Title: Small ribosomal subunit protein uS17A (rpsQ1) in Bacteroides thetaiotaomicron [Q8A485]

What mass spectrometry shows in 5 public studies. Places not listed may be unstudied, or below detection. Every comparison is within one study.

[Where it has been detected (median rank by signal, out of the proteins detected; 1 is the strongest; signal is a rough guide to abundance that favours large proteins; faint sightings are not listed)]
• cultured cells (Bacteroides thetaiotaomicron with Agathobacter rectalis); no. 25 of 2000 (1 study)
• cultured cells; no. 56 of 1900 (4 studies, 11 to 480)

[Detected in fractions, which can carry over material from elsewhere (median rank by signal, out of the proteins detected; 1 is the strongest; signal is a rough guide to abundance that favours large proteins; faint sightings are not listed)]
• cultured cells, membranes; no. 66 of 3200 (1 study)

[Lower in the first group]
• Bacteroides thetaiotaomicron VPI-5482 cultures in minimal medium; egg-white protein vs glucose as sole carbon source: 2.1× (n=3)
• Bacteroides thetaiotaomicron VPI-5482 cultures in minimal medium; mucin vs glucose as sole carbon source: 1.9× (n=3)
• Bacteroides thetaiotaomicron VPI-5482 cultures in minimal medium; soy protein vs glucose as sole carbon source: 1.9× (n=3)
• Bacteroides thetaiotaomicron VPI-5482 cultures in minimal medium; egg-white protein vs yeast protein as sole carbon source: 1.6× (n=4)